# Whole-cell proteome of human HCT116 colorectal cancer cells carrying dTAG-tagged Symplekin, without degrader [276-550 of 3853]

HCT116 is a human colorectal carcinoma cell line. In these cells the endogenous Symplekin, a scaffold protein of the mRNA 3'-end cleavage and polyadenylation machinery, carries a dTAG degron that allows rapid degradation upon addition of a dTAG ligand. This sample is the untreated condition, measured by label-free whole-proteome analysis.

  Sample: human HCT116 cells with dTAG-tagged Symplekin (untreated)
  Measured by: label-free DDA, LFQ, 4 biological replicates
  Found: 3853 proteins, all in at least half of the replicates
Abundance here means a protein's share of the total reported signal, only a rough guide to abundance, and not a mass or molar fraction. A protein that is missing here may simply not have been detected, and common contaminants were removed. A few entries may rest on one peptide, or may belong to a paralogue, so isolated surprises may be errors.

276. KPNB1 – Importin subunit beta-1 [700 ppm]
277. DDOST – Dolichyl-diphosphooligosaccharide--protein glycosyltransferase 48 kDa subunit [700 ppm]
278. NUP93 – Nuclear pore complex protein Nup93 [700 ppm]
279. JPT1 – Jupiter microtubule associated homolog 1 [700 ppm]
280. EIF6 – Eukaryotic translation initiation factor 6 [700 ppm]
281. EIF1/EIF1B – Eukaryotic translation initiation factor 1 [690 ppm]
282. AFDN – Afadin [690 ppm]
283. BCCIP – BRCA2 and CDKN1A-interacting protein [690 ppm]
284. EIF3F – Eukaryotic translation initiation factor 3 subunit F [690 ppm]
285. CYB5B – Cytochrome b5 type B [690 ppm]
286. PCBD1 – Pterin-4-alpha-carbinolamine dehydratase [690 ppm]
287. AP3B1 – AP-3 complex subunit beta-1 [690 ppm]
288. KHSRP – Far upstream element-binding protein 2 [680 ppm]
289. WRN – Bifunctional 3'-5' exonuclease/ATP-dependent helicase WRN [680 ppm]
290. CAPZA1 – F-actin-capping protein subunit alpha-1 [680 ppm]
291. UBE2D3 – Ubiquitin-conjugating enzyme E2 D3 [670 ppm]
292. PPA1 – Inorganic pyrophosphatase [670 ppm]
293. PSMA7 – Proteasome subunit alpha type-7 [670 ppm]
294. TFRC – Transferrin receptor protein 1 [670 ppm]
295. LASP1 – LIM and SH3 domain protein 1 [670 ppm]
296. DNAJA1 – DnaJ homolog subfamily A member 1 [670 ppm]
297. KHDRBS1 – KH domain-containing, RNA-binding, signal transduction-associated protein 1 [670 ppm]
298. PSMB5 – Proteasome subunit beta type-5 [670 ppm]
299. PSMD2 – 26S proteasome non-ATPase regulatory subunit 2 [670 ppm]
300. MRPL17 – Large ribosomal subunit protein bL17m [660 ppm]
301. VARS1 – Valine--tRNA ligase [660 ppm]
302. ALDOC – Fructose-bisphosphate aldolase C [660 ppm]
303. NAP1L4 – Nucleosome assembly protein 1-like 4 [650 ppm]
304. EIF3I – Eukaryotic translation initiation factor 3 subunit I [650 ppm]
305. RAD23B – UV excision repair protein RAD23 homolog B [650 ppm]
306. ACLY – ATP-citrate synthase [650 ppm]
307. H2BC13/H2BC14/H2BC15/… – Histone H2B type 1-L [650 ppm]
308. DDX3X – ATP-dependent RNA helicase DDX3X [640 ppm]
309. CDC42 – Cell division control protein 42 homolog [640 ppm]
310. EIF3L – Eukaryotic translation initiation factor 3 subunit L [640 ppm]
311. EIF4H – Eukaryotic translation initiation factor 4H [640 ppm]
312. MYBBP1A – Myb-binding protein 1A [640 ppm]
313. PPP2R1A – Serine/threonine-protein phosphatase 2A 65 kDa regulatory subunit A alpha isoform [630 ppm]
314. GDI2 – Rab GDP dissociation inhibitor beta [630 ppm]
315. EIF3C/EIF3CL – Eukaryotic translation initiation factor 3 subunit C [630 ppm]
316. VAPA – Vesicle-associated membrane protein-associated protein A [630 ppm]
317. EIF3H – Eukaryotic translation initiation factor 3 subunit H [630 ppm]
318. RNASET2 – Ribonuclease T2 [620 ppm]
319. SUB1 – Activated RNA polymerase II transcriptional coactivator p15 [620 ppm]
320. CKAP5 – Cytoskeleton-associated protein 5 [620 ppm]
321. UBE2N/UBE2NL – Ubiquitin-conjugating enzyme E2 N [610 ppm]
322. NQO1 – NAD(P)H dehydrogenase [quinone] 1 [610 ppm]
323. ADH5 – Alcohol dehydrogenase class-3 [610 ppm]
324. CAPRIN1 – Caprin-1 [610 ppm]
325. PNPT1 – Polyribonucleotide nucleotidyltransferase 1, mitochondrial [610 ppm]
326. MDH1 – Malate dehydrogenase, cytoplasmic [610 ppm]
327. COTL1 – Coactosin-like protein [610 ppm]
328. WDR1 – WD repeat-containing protein 1 [610 ppm]
329. TRAP1 – Heat shock protein 75 kDa, mitochondrial [610 ppm]
330. HSPA4 – Heat shock 70 kDa protein 4 [600 ppm]
331. CHORDC1 – Cysteine and histidine-rich domain-containing protein 1 [600 ppm]
332. FUS – RNA-binding protein FUS [600 ppm]
333. PSMA6 – Proteasome subunit alpha type-6 [590 ppm]
334. RPS24 – Small ribosomal subunit protein eS24 [590 ppm]
335. SLC16A3 – Monocarboxylate transporter 4 [590 ppm]
336. RTCB – RNA-splicing ligase RtcB homolog [590 ppm]
337. NPEPPS – Puromycin-sensitive aminopeptidase [590 ppm]
338. CSE1L – Exportin-2 [590 ppm]
339. CBX3 – Chromobox protein homolog 3 [580 ppm]
340. EDC4 – Enhancer of mRNA-decapping protein 4 [580 ppm]
341. SRSF3 – Serine/arginine-rich splicing factor 3 [580 ppm]
342. EIF3A – Eukaryotic translation initiation factor 3 subunit A [580 ppm]
343. B4DLN1 – Mitochondrial dicarboxylate carrier [580 ppm]
344. SRSF6 – Serine/arginine-rich splicing factor 6 [580 ppm]
345. PSMB4 – Proteasome subunit beta type-4 [580 ppm]
346. CRIP1 – Cysteine-rich protein 1 [570 ppm]
347. SRP14 – Signal recognition particle 14 kDa protein [570 ppm]
348. PSMC5 – 26S proteasome regulatory subunit 8 [570 ppm]
349. SNRPD3 – Small nuclear ribonucleoprotein Sm D3 [570 ppm]
350. EIF3E – Eukaryotic translation initiation factor 3 subunit E [570 ppm]
351. SLC25A5 – ADP/ATP translocase 2 [560 ppm]
352. PLIN3 – Perilipin-3 [560 ppm]
353. SNRPD2 – Small nuclear ribonucleoprotein Sm D2 [560 ppm]
354. PSMA4 – Proteasome subunit alpha type-4 [560 ppm]
355. RPN2 – Dolichyl-diphosphooligosaccharide--protein glycosyltransferase subunit 2 [560 ppm]
356. HNRNPF – Heterogeneous nuclear ribonucleoprotein F [560 ppm]
357. S100A11 – Protein S100-A11 [550 ppm]
358. PSMD11 – 26S proteasome non-ATPase regulatory subunit 11 [550 ppm]
359. RPL13A – Large ribosomal subunit protein uL13 [550 ppm]
360. TMA7B/TMA7 – Translation machinery-associated protein 7B [550 ppm]
361. HINT1 – Adenosine 5'-monophosphoramidase HINT1 [550 ppm]
362. YWHAH – 14-3-3 protein eta [550 ppm]
363. SRSF1 – Serine/arginine-rich splicing factor 1 [550 ppm]
364. GLO1 – Lactoylglutathione lyase [540 ppm]
365. MCM4 – DNA replication licensing factor MCM4 [540 ppm]
366. EGFR – Epidermal growth factor receptor [540 ppm]
367. ATP5PB – ATP synthase peripheral stalk subunit b, mitochondrial [540 ppm]
368. AIFM2 – Ferroptosis suppressor protein 1 [540 ppm]
369. G6PD – Glucose-6-phosphate 1-dehydrogenase [540 ppm]
370. EIF4A3 – Eukaryotic initiation factor 4A-III [540 ppm]
371. EIF4G1 – Eukaryotic translation initiation factor 4 gamma 1 [530 ppm]
372. ITGB4 – Integrin beta-4 [530 ppm]
373. PSMB1 – Proteasome subunit beta type-1 [530 ppm]
374. PGD – 6-phosphogluconate dehydrogenase, decarboxylating [530 ppm]
375. PSME3 – Proteasome activator complex subunit 3 [530 ppm]
376. COPG1 – Coatomer subunit gamma-1 [530 ppm]
377. PSMC1 – 26S proteasome regulatory subunit 4 [530 ppm]
378. CS – Citrate synthase, mitochondrial [530 ppm]
379. SLC2A1 – Solute carrier family 2, facilitated glucose transporter member 1 [530 ppm]
380. RPL38 – Large ribosomal subunit protein eL38 [520 ppm]
381. APEX1 – DNA repair nuclease/redox regulator APEX1 [520 ppm]
382. TPM4 – Tropomyosin alpha-4 chain [520 ppm]
383. RPN1 – Dolichyl-diphosphooligosaccharide--protein glycosyltransferase subunit 1 [520 ppm]
384. SNRPD1 – Small nuclear ribonucleoprotein Sm D1 [520 ppm]
385. GSR – Glutathione reductase, mitochondrial [520 ppm]
386. PSMB6 – Proteasome subunit beta type-6 [520 ppm]
387. WARS1 – Tryptophan--tRNA ligase, cytoplasmic [510 ppm]
388. EIF3M – Eukaryotic translation initiation factor 3 subunit M [510 ppm]
389. SLIRP – SRA stem-loop-interacting RNA-binding protein, mitochondrial [510 ppm]
390. PLP2 – Proteolipid protein 2 [510 ppm]
391. TSN – Translin [510 ppm]
392. FKBP1A – Peptidyl-prolyl cis-trans isomerase FKBP1A [500 ppm]
393. SEC61B – Protein transport protein Sec61 subunit beta [500 ppm]
394. PSMA3 – Proteasome subunit alpha type-3 [500 ppm]
395. PDIA6 – Protein disulfide-isomerase A6 [500 ppm]
396. SSBP1 – Single-stranded DNA-binding protein, mitochondrial [500 ppm]
397. SND1 – Staphylococcal nuclease domain-containing protein 1 [500 ppm]
398. U2AF2 – Splicing factor U2AF 65 kDa subunit [500 ppm]
399. MYL12A/MYL12B – Myosin regulatory light chain 12A [500 ppm]
400. LRBA – Lipopolysaccharide-responsive and beige-like anchor protein [500 ppm]
401. PDAP1 – 28 kDa heat- and acid-stable phosphoprotein [490 ppm]
402. PPP1CA – Serine/threonine-protein phosphatase PP1-alpha catalytic subunit [490 ppm]
403. COX5A – Cytochrome c oxidase subunit 5A, mitochondrial [490 ppm]
404. EIF3B – Eukaryotic translation initiation factor 3 subunit B [490 ppm]
405. CSNK2A1/CSNK2A3 – Casein kinase II subunit alpha [490 ppm]
406. PRKCSH – Glucosidase 2 subunit beta [490 ppm]
407. ATP5PD – ATP synthase peripheral stalk subunit d, mitochondrial [490 ppm]
408. CD44 – CD44 antigen [490 ppm]
409. SNRNP200 – U5 small nuclear ribonucleoprotein 200 kDa helicase [490 ppm]
410. CALU – Calumenin [490 ppm]
411. PSMA2 – Proteasome subunit alpha type-2 [490 ppm]
412. EIF4B – Eukaryotic translation initiation factor 4B [490 ppm]
413. BLVRB – Flavin reductase (NADPH) [490 ppm]
414. GNB2/GNB4 – Guanine nucleotide-binding protein G(I)/G(S)/G(T) subunit beta-2 [480 ppm]
415. MT-CO2 – Cytochrome c oxidase subunit 2 [480 ppm]
416. SNRPG/SNRPGP15 – Small nuclear ribonucleoprotein G [480 ppm]
417. TMED9 – Transmembrane emp24 domain-containing protein 9 [480 ppm]
418. BZW1 – eIF5-mimic protein 2 [480 ppm]
419. CYB5R3 – NADH-cytochrome b5 reductase 3 [470 ppm]
420. MAT2A – S-adenosylmethionine synthase isoform type-2 [470 ppm]
421. PSMA1 – Proteasome subunit alpha type-1 [470 ppm]
422. ELOC – Elongin-C [470 ppm]
423. IQGAP1 – Ras GTPase-activating-like protein IQGAP1 [470 ppm]
424. ZC3H6 – Zinc finger CCCH domain-containing protein 6 [470 ppm]
425. CLTA – Clathrin light chain A [470 ppm]
426. ATP5MG – ATP synthase F(0) complex subunit g, mitochondrial [470 ppm]
427. GSTO1 – Glutathione S-transferase omega-1 [470 ppm]
428. ZNG1A/ZNG1F/ZNG1C/… – Zinc-regulated GTPase metalloprotein activator 1A [470 ppm]
429. CSNK2B – Casein kinase II subunit beta [470 ppm]
430. HNRNPC – Heterogeneous nuclear ribonucleoproteins C1/C2 [470 ppm]
431. SLC1A5 – Neutral amino acid transporter B(0) [470 ppm]
432. PFKP – ATP-dependent 6-phosphofructokinase, platelet type [460 ppm]
433. FEN1 – Flap endonuclease 1 [460 ppm]
434. CAPZB – F-actin-capping protein subunit beta [460 ppm]
435. SNRPF – Small nuclear ribonucleoprotein F [460 ppm]
436. CPSF6 – Cleavage and polyadenylation specificity factor subunit 6 [460 ppm]
437. NASP – Nuclear autoantigenic sperm protein [460 ppm]
438. MTHFD2 – Bifunctional methylenetetrahydrofolate dehydrogenase/cyclohydrolase, mitochondrial [460 ppm]
439. PRMT1 – Protein arginine N-methyltransferase 1 [460 ppm]
440. STRAP – Serine-threonine kinase receptor-associated protein [460 ppm]
441. SH3BGRL3 – SH3 domain-binding glutamic acid-rich-like protein 3 [460 ppm]
442. RAB7A – Ras-related protein Rab-7a [460 ppm]
443. PSMB7 – Proteasome subunit beta type-7 [460 ppm]
444. ENO2 – Gamma-enolase [450 ppm]
445. LMNB1 – Lamin-B1 [450 ppm]
446. PRDX5 – Peroxiredoxin-5, mitochondrial [450 ppm]
447. PSMC2 – 26S proteasome regulatory subunit 7 [450 ppm]
448. BCAP31 – B-cell receptor-associated protein 31 [450 ppm]
449. SNRPE – Small nuclear ribonucleoprotein E [450 ppm]
450. PSAP – Prosaposin [450 ppm]
451. NPM3 – Nucleoplasmin-3 [450 ppm]
452. RUVBL2 – RuvB-like 2 [450 ppm]
453. MCM6 – DNA replication licensing factor MCM6 [450 ppm]
454. DBI – Acyl-CoA-binding protein [450 ppm]
455. PPP6R2 – Serine/threonine-protein phosphatase 6 regulatory subunit 2 [450 ppm]
456. PRKDC – DNA-dependent protein kinase catalytic subunit [450 ppm]
457. ADIRF – Adipogenesis regulatory factor [450 ppm]
458. SUGT1 – Protein SGT1 homolog [450 ppm]
459. APRT – Adenine phosphoribosyltransferase [450 ppm]
460. ARF1/ARF3 – ADP-ribosylation factor 1 [450 ppm]
461. CDK1 – Cyclin-dependent kinase 1 [450 ppm]
462. RPL36 – Large ribosomal subunit protein eL36 [440 ppm]
463. PUF60 – Poly(U)-binding-splicing factor PUF60 [440 ppm]
464. MATR3 – Matrin-3 [440 ppm]
465. ATP5ME – ATP synthase F(0) complex subunit e, mitochondrial [440 ppm]
466. SLC3A2 – Amino acid transporter heavy chain SLC3A2 [440 ppm]
467. MAP4 – Microtubule-associated protein 4 [440 ppm]
468. EIF2S1 – Eukaryotic translation initiation factor 2 subunit 1 [440 ppm]
469. TMED10 – Transmembrane emp24 domain-containing protein 10 [440 ppm]
470. ARF5 – ADP-ribosylation factor 5 [440 ppm]
471. DHX9 – ATP-dependent RNA helicase A [440 ppm]
472. PSMD12 – 26S proteasome non-ATPase regulatory subunit 12 [430 ppm]
473. RBBP4 – Histone-binding protein RBBP4 [430 ppm]
474. SHMT2 – Serine hydroxymethyltransferase, mitochondrial [430 ppm]
475. ABHD10 – Palmitoyl-protein thioesterase ABHD10, mitochondrial [430 ppm]
476. RAB14 – Ras-related protein Rab-14 [430 ppm]
477. MTAP – S-methyl-5'-thioadenosine phosphorylase [430 ppm]
478. STOML2 – Stomatin-like protein 2, mitochondrial [430 ppm]
479. ERP29 – Endoplasmic reticulum resident protein 29 [430 ppm]
480. DLD – Dihydrolipoyl dehydrogenase, mitochondrial [430 ppm]
481. EIF3K – Eukaryotic translation initiation factor 3 subunit K [430 ppm]
482. TOP1 – DNA topoisomerase 1 [420 ppm]
483. LMNB2 – Lamin-B2 [420 ppm]
484. DDX39B – Spliceosome RNA helicase DDX39B [420 ppm]
485. KARS1 – Lysine--tRNA ligase [420 ppm]
486. RAB1A – Ras-related protein Rab-1A [420 ppm]
487. QARS1 – Glutamine--tRNA ligase [420 ppm]
488. RPS15 – Small ribosomal subunit protein uS19 [420 ppm]
489. IPO5 – Importin-5 [410 ppm]
490. TUBB3 – Tubulin beta-3 chain [410 ppm]
491. PARP1 – Poly [ADP-ribose] polymerase 1 [410 ppm]
492. MAPRE1 – Microtubule-associated protein RP/EB family member 1 [410 ppm]
493. HYPK – Huntingtin-interacting protein K [410 ppm]
494. TRMT112 – Multifunctional methyltransferase subunit TRM112-like protein [410 ppm]
495. OAT – Ornithine aminotransferase, mitochondrial [410 ppm]
496. ELOB – Elongin-B [410 ppm]
497. EIF2S3/EIF2S3B – Eukaryotic translation initiation factor 2 subunit 3 [410 ppm]
498. ABCE1 – ATP-binding cassette sub-family E member 1 [410 ppm]
499. PYCR1 – Pyrroline-5-carboxylate reductase 1, mitochondrial [410 ppm]
500. RARS1 – Arginine--tRNA ligase, cytoplasmic [410 ppm]
501. ANP32E – Acidic leucine-rich nuclear phosphoprotein 32 family member E [410 ppm]
502. MCM5 – DNA replication licensing factor MCM5 [410 ppm]
503. CPNE3 – Copine-3 [400 ppm]
504. PRPF19 – Pre-mRNA-processing factor 19 [400 ppm]
505. REEP5 – Receptor expression-enhancing protein 5 [400 ppm]
506. ILF3 – Interleukin enhancer-binding factor 3 [400 ppm]
507. ATP5F1EP2/ATP5F1E – ATP synthase subunit epsilon-like protein, mitochondrial [400 ppm]
508. EPCAM – Epithelial cell adhesion molecule [400 ppm]
509. DSP – Desmoplakin [400 ppm]
510. A0A1W2PNV4 – Actin-related protein 2/3 complex subunit 1A [400 ppm]
511. COPE – Coatomer subunit epsilon [400 ppm]
512. PRPF8 – Pre-mRNA-processing-splicing factor 8 [390 ppm]
513. PACSIN2 – Protein kinase C and casein kinase substrate in neurons protein 2 [390 ppm]
514. AP2B1 – AP-2 complex subunit beta [390 ppm]
515. EIF4E – Eukaryotic translation initiation factor 4E [390 ppm]
516. ITGB1 – Integrin beta-1 [390 ppm]
517. YBX3 – Y-box-binding protein 3 [390 ppm]
518. MCM2 – DNA replication licensing factor MCM2 [390 ppm]
519. S100A13 – Protein S100-A13 [380 ppm]
520. UQCRC1 – Cytochrome b-c1 complex subunit 1, mitochondrial [380 ppm]
521. UQCRC2 – Cytochrome b-c1 complex subunit 2, mitochondrial [380 ppm]
522. PCMT1 – Protein-L-isoaspartate(D-aspartate) O-methyltransferase [380 ppm]
523. RAB5C – Ras-related protein Rab-5C [380 ppm]
524. CD9 – CD9 antigen [380 ppm]
525. RHOA/RHOC – Transforming protein RhoA [380 ppm]
526. AK2 – Adenylate kinase 2, mitochondrial [380 ppm]
527. PSMD13 – 26S proteasome non-ATPase regulatory subunit 13 [380 ppm]
528. DNAJB1 – DnaJ homolog subfamily B member 1 [370 ppm]
529. PAFAH1B2 – Platelet-activating factor acetylhydrolase IB subunit alpha2 [370 ppm]
530. HNRNPAB – Heterogeneous nuclear ribonucleoprotein A/B [370 ppm]
531. IFITM3 – Interferon-induced transmembrane protein 3 [370 ppm]
532. ATP5PF – ATP synthase peripheral stalk subunit F6, mitochondrial [370 ppm]
533. HNRNPA3 – Heterogeneous nuclear ribonucleoprotein A3 [370 ppm]
534. PSMC6 – 26S proteasome regulatory subunit 10B [370 ppm]
535. TXNL1 – Thioredoxin-like protein 1 [370 ppm]
536. CSDE1 – Cold shock domain-containing protein E1 [370 ppm]
537. PPP2CA/PPP2CB – Serine/threonine-protein phosphatase 2A catalytic subunit alpha isoform [370 ppm]
538. PSMD7 – 26S proteasome non-ATPase regulatory subunit 7 [370 ppm]
539. PDP1 – [Pyruvate dehydrogenase [acetyl-transferring]]-phosphatase 1, mitochondrial [370 ppm]
540. RRM1 – Ribonucleoside-diphosphate reductase large subunit [370 ppm]
541. ABR – Active breakpoint cluster region-related protein [370 ppm]
542. GARS1 – Glycine--tRNA ligase [360 ppm]
543. PABPC4 – Polyadenylate-binding protein 4 [360 ppm]
544. MCM3 – DNA replication licensing factor MCM3 [360 ppm]
545. MCM7 – DNA replication licensing factor MCM7 [360 ppm]
546. ANXA6 – Annexin A6 [360 ppm]
547. NUTF2 – Nuclear transport factor 2 [360 ppm]
548. IMMT – MICOS complex subunit MIC60 [360 ppm]
549. PRDX4 – Peroxiredoxin-4 [360 ppm]
550. CAPNS1 – Calpain small subunit 1 [360 ppm]